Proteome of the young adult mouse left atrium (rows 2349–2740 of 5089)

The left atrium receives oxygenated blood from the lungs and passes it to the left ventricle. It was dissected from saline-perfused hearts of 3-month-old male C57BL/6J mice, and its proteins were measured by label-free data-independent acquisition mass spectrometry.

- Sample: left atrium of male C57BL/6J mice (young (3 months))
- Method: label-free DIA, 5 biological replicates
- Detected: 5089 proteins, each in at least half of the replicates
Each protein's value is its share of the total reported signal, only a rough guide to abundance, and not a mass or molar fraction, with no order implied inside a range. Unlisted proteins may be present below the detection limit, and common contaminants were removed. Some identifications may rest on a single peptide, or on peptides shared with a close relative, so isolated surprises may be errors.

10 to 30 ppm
- Aacs
- Aak1
- Aamdc
- Aars2
- Abcb1a
- Abcf2
- Abcf3
- Abhd14b
- Acot11
- Acot8
- Acox3
- Actl6a
- Actr3b
- Adcy6
- Agfg1
- Ago1
- Ago3
- Agps
- Akap12
- Akr1b8
- Aldh16a1
- Aldob
- Alox5
- Alox5ap
- Alpl
- Ankfy1
- Ano10
- Appl2
- Arfgef1
- Arfip1
- Arglu1
- Arhgap18
- Arhgef6
- Arih2
- Armc1
- Arrb1
- Art1
- Atf1/Creb1
- Atg16l1
- Atl2
- Atp6v0d1
- Atxn2l
- Babam2
- Bag5
- Bax
- Bicd2
- Brcc3dc
- Bst2
- Cacna1c
- Cad
- Carm1
- Cav3
- Ccar1
- Ccar2
- Cd163
- Cd82
- Cdc16
- Cdnf
- Clcn7
- Cog5
- Col9a1
- Colgalt1
- Cops4
- Corin
- Cpeb4
- Cpped1
- Cpsf3
- Crot
- Csde1
- Csnk1g1
- Ctnnbl1
- Cybc1
- Cyp20a1
- Cystm1
- Dbnl
- Dctn5
- Ddrgk1
- Ddt
- Ddx21
- Ddx46
- Dennd4c
- Dhrs7b
- Dnaja1
- Dnajb2
- Dnajc10
- Dnajc3
- Dpep1
- Dpm1
- Dpm3
- Dpp9
- Dync1i2
- E0CYV9 Uncharacterized protein C4orf54 homolog
- Edc4
- Edf1
- Eea1
- Efr3a
- Egln1
- Ehd3
- Eif2b4
- Eif3f
- Eif3i
- Elmod2
- Emd
- Enpep
- Epb41l3
- Epm2aip1
- Epn2
- Ero1a
- Esyt2
- Exoc2
- Exoc5
- Exoc8
- Exog
- Extl2
- Faf1
- Fam3c
- Fau
- Fbln2
- Fdps
- Fermt3
- Fgf2
- Fgl2
- Filip1
- Fubp1
- Gadd45gip1
- Galnt2
- Gapvd1
- Gbp6
- Gclc
- Gda
- Gde1
- Gfpt1
- Gga1
- Glb1
- Glrx2
- Gltp
- Gmpr2
- Gnb5
- Gnl1
- Gnpat
- Gns
- Golga2
- Golph3
- Gosr2
- Gpc6
- Gpld1
- Gpt2
- Grk2
- Gsdmd
- Gstm4
- Gstm7
- Gtpbp1
- H2-K1
- H3-5/H3-3a
- Hacd3
- Hdac6
- Hip1
- Hmgb2
- Hmgcs2
- Hnrnpll
- Hook3
- Hsd11b1
- Hspb6
- Igf2r
- Igfbp7
- Igkv12-41
- Ilvbl
- Iqca1
- Isyna1
- Itga8
- Itgav
- Itih3
- Itih5
- Itsn1
- Kctd12
- Kdm1a
- Khsrp
- Kif1b
- Klc1
- Kpna1
- Lamtor3
- Lancl2
- Larp1
- Ldhd
- Lipt2
- Loxl1
- Lrrc2
- Lrrc39
- Lrrc40
- Lrrfip2
- Ltbp1
- Lyn
- Lypla1
- Lyrm2
- Macf1
- Man2c1
- Map1lc3b
- Mcu
- Metap2
- Mgp
- Mical1
- Micall1
- Mink1
- Mlec
- Mmgt1
- Mmrn2
- Mpst
- Mrpl27
- Mrpl32
- Mrpl46
- Mrpl48
- Mrpl55
- Mrps11
- Mrps14
- Mrps24
- Mrps27
- Mrrf
- Mtatp6
- Mtor
- Mtpap
- Myof
- Naa10
- Naa35
- Nagk
- Nap1l4
- Naprt
- Nars2
- Ncam1
- Ncbp2
- Ncoa5
- Ndrg1
- Ndufab1
- Nek9
- Nid2
- Nipsnap3b
- Nit1
- Nos3
- Nrbp1
- Nrp1
- Nsun2
- Nsun4
- Nub1
- Nudt21
- Numa1
- Nup35
- Oga
- Osgep
- Paip1
- Paqr9
- Parp3
- Pars2
- Pcbd2
- Pcolce
- Pde12
- Pex16
- Pggt1b
- Phf5a
- Phgdh
- Phldb1
- Pik3c3
- Pir
- Pklr
- Pkn1
- Pkp4
- Plbd1
- Plekhf1
- Pnkp
- Poglut3
- Polg2
- Ppa2
- Ppat
- Ppfibp1
- Ppl
- Ppp2r5e
- Prkcd
- Prpf6
- Prps2
- Psme4
- Pspc1
- Ptcd2
- Ptgds
- Ptk2
- Ptpra
- Q6PIU9 Uncharacterized protein FLJ45252 homolog
- Qsox1
- Rabgap1
- Ralgapb
- Ranbp2
- Ranbp3
- Rangap1
- Rcc2
- Rer1
- Rigi
- Rmdn3
- Rnmt
- Rock1
- Rpl35a
- Rps7
- Rragc
- Rufy3
- Rwdd4
- Sart3
- Scarb2
- Scfd2
- Scn5a
- Sdf2l1
- Sdhaf3
- Sec16a
- Sec61a1
- Septin4
- Serinc3
- Serpina3n
- Sf1
- Sf3a1
- Sft2d2
- Sfxn3
- Sh3bgrl2
- Sh3bgrl3
- Sh3kbp1
- Shmt1
- Sirt2
- Sirt3
- Slain2
- Slc25a15
- Slc44a1
- Smc3
- Smyd2
- Smyd5
- Snapin
- Snx18
- Sort1
- Spon1
- Spryd7
- Sri
- Srprb
- Srsf10
- Srsf2
- Stat6
- Stk11
- Stk38l
- Strn
- Stx12
- Sun1
- Supt4h1a/Supt4h1b
- Swap70
- Tacc1
- Tacc2
- Tamm41
- Tapt1
- Tbce
- Tcea1
- Tcof1
- Thrap3
- Tjp2
- Tmed1
- Tmed5
- Tmem161a
- Tmem230
- Tmem63b
- Top1
- Tprg1l
- Trappc11
- Trim54
- Triqk
- Trmt5
- Tsnax
- Tspan6
- Ttc7b
- Tubb6
- Twf1
- Uap1
- Uba5
- Uba6
- Uchl5
- Ufc1
- Use1
- Usp13
- Usp19
- Usp24
- Usp4
- Usp7
- Vamp3
- Vamp7
- Vwf
- Wars2
- Wasf2
- Wdr13
- Wdsub1
- Wfs1
- Wipi1
- Zmpste24
- Znf512